## Compatible solutes and amino acids in bottom-ice particulate matter from Arctic sea ice

Particulate matter from the melted bottom 5 cm of Chukchi Sea ice cores was extracted and analysed on a high-resolution instrument. The panel covers several compatible solutes and a few amino acids. Compatible solutes such as glycine betaine and dimethylsulfoniopropionate (DMSP) help ice algae cope with cold, salty brine.

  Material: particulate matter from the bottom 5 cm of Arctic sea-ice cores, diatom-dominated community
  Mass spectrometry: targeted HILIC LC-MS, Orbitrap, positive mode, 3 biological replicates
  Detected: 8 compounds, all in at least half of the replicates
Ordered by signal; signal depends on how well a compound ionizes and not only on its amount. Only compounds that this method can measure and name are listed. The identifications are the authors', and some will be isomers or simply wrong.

  Betaine
  Dimethylsulfoniopropionate
  Stachydrine
  Homarine
  Choline
  Proline
  Glutamine
  Glutamic acid

Glycine betaine and DMSP, the classic osmolytes of marine algae, lead the list. The related betaines stachydrine and homarine also rank highly, while the amino acids proline, glutamine and glutamate are comparatively minor.